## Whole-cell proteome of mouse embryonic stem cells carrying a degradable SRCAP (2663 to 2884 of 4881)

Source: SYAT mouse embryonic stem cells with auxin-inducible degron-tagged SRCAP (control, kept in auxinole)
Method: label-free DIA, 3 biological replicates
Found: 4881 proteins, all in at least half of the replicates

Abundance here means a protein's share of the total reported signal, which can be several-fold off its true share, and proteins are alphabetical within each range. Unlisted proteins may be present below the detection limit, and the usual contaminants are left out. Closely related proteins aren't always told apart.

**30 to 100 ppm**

| symbol | accession | description |
| --- | --- | --- |
| 4930430F08Rik | A0A1W2P7E2 | RIKEN cDNA 4930430F08 gene |
| Abcc4 | E9Q236 | ATP-binding cassette sub-family C member 4 |
| Actr1a | P61164 | Alpha-centractin |
| Alg5 | Q9DB25 | Dolichyl-phosphate beta-glucosyltransferase |
| Amdhd2 | Q8JZV7 | N-acetylglucosamine-6-phosphate deacetylase |
| Anapc1 | P53995 | Anaphase-promoting complex subunit 1 |
| Anxa5 | P48036 | Annexin A5 |
| Arid2 | E9Q7E2 | AT-rich interactive domain-containing protein 2 |
| Atp6v1d | P57746 | V-type proton ATPase subunit D |
| Bcam | Q9R069 | Basal cell adhesion molecule |
| Blm | O88700 | RecQ-like DNA helicase BLM |
| Calcoco1 | Q8CGU1 | Calcium-binding and coiled-coil domain-containing protein 1 |
| Cdk5rap2 | Q8K389 | CDK5 regulatory subunit-associated protein 2 |
| Chchd5 | Q9CQP3 | Coiled-coil-helix-coiled-coil-helix domain-containing protein 5 |
| Chlsn | Q9CXL3 | Cholesin |
| Chrac1 | Q9JKP8 | Chromatin accessibility complex protein 1 |
| Clp1 | Q99LI9 | Polyribonucleotide 5'-hydroxyl-kinase Clp1 |
| Cnot4 | Q8BT14 | CCR4-NOT transcription complex subunit 4 |
| Custos | Q3UY34 | Protein CUSTOS |
| Cwf19l2 | Q8BG79 | CWF19-like protein 2 |
| Ddi1 | Q9DAF3 | Protein DDI1 homolog 1 |
| Dgcr8 | Q9EQM6 | Microprocessor complex subunit DGCR8 |
| Dnaaf2 | Q8BPI1 | Protein kintoun |
| Dnah17 | Q69Z23 | Dynein axonemal heavy chain 17 |
| Dnajc24 | Q91ZF0 | DnaJ homolog subfamily C member 24 |
| Dusp3 | Q9D7X3 | Dual specificity protein phosphatase 3 |
| Edf1 | Q9JMG1 | Endothelial differentiation-related factor 1 |
| Elavl2 | Q60899 | ELAV-like protein 2 |
| Elmo1 | Q8BPU7 | Engulfment and cell motility protein 1 |
| Epha2 | Q03145 | Ephrin type-A receptor 2 |
| Fanci | Q8K368 | Fanconi anemia group I protein homolog |
| Fdxr | Q61578 | NADPH:adrenodoxin oxidoreductase, mitochondrial |
| Fis1 | Q9CQ92 | Mitochondrial fission 1 protein |
| Fnbp4 | Q6ZQ03 | Formin-binding protein 4 |
| Gipc1 | Q9Z0G0 | PDZ domain-containing protein GIPC1 |
| Gk | Q64516 | Glycerol kinase |
| Gmnn | O88513 | Geminin |
| Gpkow | Q56A08 | G-patch domain and KOW motifs-containing protein |
| Gpn1 | Q8VCE2 | GPN-loop GTPase 1 |
| Gpt2 | Q8BGT5 | Alanine aminotransferase 2 |
| Gtf2f2 | Q8R0A0 | General transcription factor IIF subunit 2 |
| Gtf2h3 | Q8VD76 | General transcription factor IIH subunit 3 |
| Gtf3c1 | Q8K284 | General transcription factor 3C polypeptide 1 |
| Haus1 | Q8BHX1 | HAUS augmin-like complex subunit 1 |
| Hccs | P53702 | Holocytochrome c-type synthase |
| Krt19 | P19001 | Keratin, type I cytoskeletal 19 |
| Las1l | A2BE28 | Ribosomal biogenesis protein LAS1L |
| Map2k4 | P47809 | Dual specificity mitogen-activated protein kinase kinase 4 |
| Marcks | P26645 | Myristoylated alanine-rich C-kinase substrate |
| Maz | P56671 | Myc-associated zinc finger protein |
| Med15 | Q924H2 | Mediator of RNA polymerase II transcription subunit 15 |
| Mia3 | Q8BI84 | Transport and Golgi organization protein 1 homolog |
| Mrpl16 | Q99N93 | Large ribosomal subunit protein uL16m |
| Mrpl18 | Q9CQL5 | Large ribosomal subunit protein uL18m |
| Mrpl38 | Q8K2M0 | Large ribosomal subunit protein mL38 |
| Mrpl9 | Q99N94 | Large ribosomal subunit protein bL9m |
| Mvb12a | Q78HU3 | Multivesicular body subunit 12A |
| Myo18a | Q9JMH9 | Unconventional myosin-XVIIIa |
| Ncapd3 | Q6ZQK0 | Condensin-2 complex subunit D3 |
| Ndc80 | Q9D0F1 | Kinetochore protein NDC80 homolog |
| Nudcd1 | Q6PIP5 | NudC domain-containing protein 1 |
| Ostf1 | Q62422 | Osteoclast-stimulating factor 1 |
| Pbk | Q9JJ78 | Lymphokine-activated killer T-cell-originated protein kinase |
| Pef1 | Q8BFY6 | Peflin |
| Pgm1 | Q9D0F9 | Phosphoglucomutase-1 |
| Pms1 | Q8K119 | PMS1 homolog 1, mismatch repair system component |
| Poldip2 | Q91VA6 | Polymerase delta-interacting protein 2 |
| Ppif | Q99KR7 | Peptidyl-prolyl cis-trans isomerase F, mitochondrial |
| Ppip5k2 | Q6ZQB6 | Inositol hexakisphosphate and diphosphoinositol-pentakisphosphate kinase 2 |
| Ppp1r14b | Q62084 | Protein phosphatase 1 regulatory subunit 14B |
| Psmd10 | Q9Z2X2 | 26S proteasome non-ATPase regulatory subunit 10 |
| Ptpn11 | P35235 | Tyrosine-protein phosphatase non-receptor type 11 |
| Rab11fip1 | Q9D620 | Rab11 family-interacting protein 1 |
| Rai14 | Q9EP71 | Ankycorbin |
| Rbm42 | Q91V81 | RNA-binding protein 42 |
| Rpusd2 | Q149F1 | Pseudouridylate synthase RPUSD2 |
| Setd2 | E9Q5F9 | Histone-lysine N-methyltransferase SETD2 |
| Setdb1 | O88974 | Histone-lysine N-methyltransferase SETDB1 |
| Sh3bgrl | Q9JJU8 | Adapter Sh3bgrl |
| Sirt6 | P59941 | NAD-dependent protein deacylase sirtuin-6 |
| Skic3 | F8VPK0 | Superkiller complex protein 3 |
| Slc25a1 | Q8JZU2 | Tricarboxylate transport protein, mitochondrial |
| Spc25 | Q3UA16 | Kinetochore protein Spc25 |
| Spcs1 | Q9D958 | Signal peptidase complex subunit 1 |
| Sri | Q6P069 | Sorcin |
| Taf4 | E9QAP7 | TATA-box-binding protein-associated factor 4 |
| Timm10 | P62073 | Mitochondrial import inner membrane translocase subunit Tim10 |
| Tln2 | Q71LX4 | Talin-2 |
| Tmem214 | Q8BM55 | Transmembrane protein 214 |
| Trappc8 | A0A286YCX6 | Trafficking protein particle complex 8 |
| Ttc4 | Q8R3H9 | Tetratricopeptide repeat protein 4 |
| Txndc9 | Q9CQ79 | Thioredoxin domain-containing protein 9 |
| Ubap1 | Q8BH48 | Ubiquitin-associated protein 1 |
| Ubl5 | Q9EPV8 | Ubiquitin-like protein 5 |
| Usp36 | B1AQJ2 | Ubiquitin carboxyl-terminal hydrolase 36 |
| Vps50 | Q8CI71 | Syndetin |
| Yars2 | Q8BYL4 | Tyrosine--tRNA ligase, mitochondrial |
| Zc3h7b | F8VPP8 | Zinc finger CCCH type-containing 7B |
| Zfp62 | Q8C827 | Zinc finger protein 62 |
| Zscan10 | Q3URR7 | Zinc finger and SCAN domain-containing protein 10 |
| Zw10 | O54692 | Centromere/kinetochore protein zw10 homolog |

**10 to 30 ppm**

| gene | accession | name |
| --- | --- | --- |
| Aasdhppt | Q9CQF6 | L-aminoadipate-semialdehyde dehydrogenase-phosphopantetheinyl transferase |
| Actr6 | Q9D864 | Actin-related protein 6 |
| Ada | P03958 | Adenosine deaminase |
| Anapc13 | Q8R034 | Anaphase-promoting complex subunit 13 |
| Ap3m1 | Q9JKC8 | AP-3 complex subunit mu-1 |
| Arfgap1 | Q9EPJ9 | ADP-ribosylation factor GTPase-activating protein 1 |
| Arhgap35 | Q91YM2 | Rho GTPase-activating protein 35 |
| Arid1b | E9Q4N7 | AT-rich interactive domain-containing protein 1B |
| Aspscr1 | Q8VBT9 | Tether containing UBX domain for GLUT4 |
| Asxl2 | Q8BZ32 | Putative Polycomb group protein ASXL2 |
| Atp1b1 | P14094 | Sodium/potassium-transporting ATPase subunit beta-1 |
| Atp1b3 | P97370 | Sodium/potassium-transporting ATPase subunit beta-3 |
| Aurka | P97477 | Aurora kinase A |
| Babam2 | Q8K3W0 | BRISC and BRCA1-A complex member 2 |
| Bub1 | O08901 | Mitotic checkpoint serine/threonine-protein kinase BUB1 |
| Capns1 | O88456 | Calpain small subunit 1 |
| Cc2d1b | Q8BRN9 | Coiled-coil and C2 domain-containing protein 1B |
| Cdc42bpb | Q7TT50 | Serine/threonine-protein kinase MRCK beta |
| Cecr2 | E9Q2Z1 | Chromatin remodeling regulator CECR2 |
| Chd8 | Q09XV5 | Chromodomain-helicase-DNA-binding protein 8 |
| Cpne3 | Q8BT60 | Copine-3 |
| Cpsf1 | Q9EPU4 | Cleavage and polyadenylation specificity factor subunit 1 |
| Crip1 | P63254 | Cysteine-rich protein 1 |
| Ctbp1 | O88712 | C-terminal-binding protein 1 |
| Cyb5r4 | Q3TDX8 | Cytochrome b5 reductase 4 |
| Dhps | Q3TXU5 | Deoxyhypusine synthase |
| Dhx16 | G3X8X0 | RNA helicase |
| Dlg1 | Q811D0 | Disks large homolog 1 |
| Dmtn | Q9WV69 | Dematin |
| Dph2 | Q9CR25 | 2-(3-amino-3-carboxypropyl)histidine synthase subunit 2 |
| Dus2 | Q9D7B1 | tRNA-dihydrouridine(20) synthase [NAD(P)+]-like |
| Ehmt2 | Q9Z148 | Histone-lysine N-methyltransferase EHMT2 |
| Emc2 | Q9CRD2 | ER membrane protein complex subunit 2 |
| Erp44 | Q9D1Q6 | Endoplasmic reticulum resident protein 44 |
| Ess2 | O70279 | Splicing factor ESS-2 homolog |
| Exosc4 | Q921I9 | Exosome complex component RRP41 |
| Fam98a | Q3TJZ6 | Protein FAM98A |
| Fbxo2 | Q80UW2 | F-box only protein 2 |
| Fbxo30 | Q8BJL1 | F-box only protein 30 |
| Fsd1 | Q7TPM6 | Fibronectin type III and SPRY domain-containing protein 1 |
| Fxr2 | Q9WVR4 | RNA-binding protein FXR2 |
| Gemin4 | Q6P6L6 | Gem (Nuclear organelle) associated protein 4 |
| Gm17067 | E9Q6S4 | Predicted gene 17067 |
| Gnpda2 | Q9CRC9 | Glucosamine-6-phosphate deaminase 2 |
| H1-0 | P10922 | Histone H1.0 |
| Haus5 | Q9D786 | HAUS augmin-like complex subunit 5 |
| Haus7 | Q8BKT8 | HAUS augmin-like complex subunit 7 |
| Hmces | Q8R1M0 | Abasic site processing protein HMCES |
| Hspbp1 | Q99P31 | Hsp70-binding protein 1 |
| Ing3 | Q8VEK6 | Inhibitor of growth protein 3 |
| Ints11 | Q9CWS4 | Integrator complex subunit 11 |
| Ints3 | Q7TPD0 | Integrator complex subunit 3 |
| Ints4 | Q8CIM8 | Integrator complex subunit 4 |
| Ints6 | Q6PCM2 | Integrator complex subunit 6 |
| Katna1 | Q9WV86 | Katanin p60 ATPase-containing subunit A1 |
| Kif1a | P33173 | Kinesin-like protein KIF1A |
| Kin | Q8K339 | DNA/RNA-binding protein KIN17 |
| Lsm12 | Q9D0R8 | Protein LSM12 |
| Lztfl1 | Q9JHQ5 | Leucine zipper transcription factor-like protein 1 |
| Map4k5 | Q8BPM2 | Mitogen-activated protein kinase kinase kinase kinase 5 |
| Mapk14 | P47811 | Mitogen-activated protein kinase 14 |
| Med22 | Q62276 | Mediator of RNA polymerase II transcription subunit 22 |
| Med29 | Q9DB91 | Mediator of RNA polymerase II transcription subunit 29 |
| Mettl1 | Q9Z120 | tRNA (guanine-N(7)-)-methyltransferase |
| Mms22l | B1AUR6 | Protein MMS22-like |
| Mrpl19 | Q9D338 | Large ribosomal subunit protein bL19m |
| Mrpl30 | Q9D7N6 | Large ribosomal subunit protein uL30m |
| Mrpl39 | Q9JKF7 | Large ribosomal subunit protein mL39 |
| Mrpl47 | Q8K2Y7 | Large ribosomal subunit protein uL29m |
| Mrps22 | Q9CXW2 | Small ribosomal subunit protein mS22 |
| Mrps31 | Q61733 | Small ribosomal subunit protein mS31 |
| Mrrf | Q9D6S7 | Ribosome-recycling factor, mitochondrial |
| Mtco2 | P00405 | Cytochrome c oxidase subunit 2 |
| Ndrg3 | Q9QYF9 | Protein NDRG3 |
| Nuf2 | Q99P69 | Kinetochore protein Nuf2 |
| Pals2 | Q9JLB0 | Protein PALS2 |
| Paox | Q8C0L6 | Peroxisomal N(1)-acetyl-spermine/spermidine oxidase |
| Pdia5 | Q921X9 | Protein disulfide-isomerase A5 |
| Pecr | Q99MZ7 | Peroxisomal trans-2-enoyl-CoA reductase |
| Pkn2 | Q8BWW9 | Serine/threonine-protein kinase N2 |
| Plch1 | Q4KWH5 | 1-phosphatidylinositol 4,5-bisphosphate phosphodiesterase eta-1 |
| Plod3 | Q9R0E1 | Multifunctional procollagen lysine hydroxylase and glycosyltransferase LH3 |
| Pnkp | Q9JLV6 | Bifunctional polynucleotide phosphatase/kinase |
| Pomp | Q9CQT5 | Proteasome maturation protein |
| Pou2f1 | P25425 | POU domain, class 2, transcription factor 1 |
| Prc1 | Q99K43 | Protein regulator of cytokinesis 1 |
| Psmf1 | Q8BHL8 | Proteasome inhibitor PI31 subunit |
| Ptpn23 | Q6PB44 | Tyrosine-protein phosphatase non-receptor type 23 |
| Ranbp10 | Q6VN19 | Ran-binding protein 10 |
| Rbbp9 | O88851 | Serine hydrolase RBBP9 |
| Reps1 | O54916 | RalBP1-associated Eps domain-containing protein 1 |
| Rfk | Q8CFV9 | Riboflavin kinase |
| Ric8a | Q3TIR3 | Chaperone Ric-8A |
| Riok3 | Q9DBU3 | Serine/threonine-protein kinase RIO3 |
| Rreb1 | Q3UH06 | Ras-responsive element-binding protein 1 |
| Rsrc1 | Q9DBU6 | Serine/Arginine-related protein 53 |
| Rybp | Q8CCI5 | RING1 and YY1-binding protein |
| Senp1 | P59110 | Sentrin-specific protease 1 |
| Septin6 | Q9R1T4 | Septin-6 |
| Slu7 | Q8BHJ9 | Pre-mRNA-splicing factor SLU7 |
| Snx18 | Q91ZR2 | Sorting nexin-18 |
| Syf2 | Q9D198 | Pre-mRNA-splicing factor SYF2 |
| Taf1b | P97358 | TATA box-binding protein-associated factor RNA polymerase I subunit B |
| Tamm41 | Q3TUH1 | Phosphatidate cytidylyltransferase, mitochondrial |
| Thada | A8C756 | tRNA (32-2'-O)-methyltransferase regulator THADA |
| Timm50 | Q9D880 | Mitochondrial import inner membrane translocase subunit TIM50 |
| Topbp1 | Q6ZQF0 | DNA topoisomerase 2-binding protein 1 |
| Tp53 | P02340 | Cellular tumor antigen p53 |
| Trim27 | Q62158 | Zinc finger protein RFP |
| Txn2 | P97493 | Thioredoxin, mitochondrial |
| Txnl4a | P83877 | Thioredoxin-like protein 4A |
| Ube2h | P62257 | Ubiquitin-conjugating enzyme E2 H |
| Ubr5 | Q80TP3 | E3 ubiquitin-protein ligase UBR5 |
| Usp4 | P35123 | Ubiquitin carboxyl-terminal hydrolase 4 |
| Utp23 | Q9CX11 | rRNA-processing protein UTP23 homolog |
| Vcpip1 | Q8CDG3 | Deubiquitinating protein VCPIP1 |
| Virma | A2AIV2 | Protein virilizer homolog |
| Wwp2 | Q9DBH0 | NEDD4-like E3 ubiquitin-protein ligase WWP2 |
| Zbtb8os | Q505B7 | Protein archease |
| Zmat3 | O54836 | Zinc finger matrin-type protein 3 |
| Znf451 | Q8C0P7 | E3 SUMO-protein ligase ZNF451 |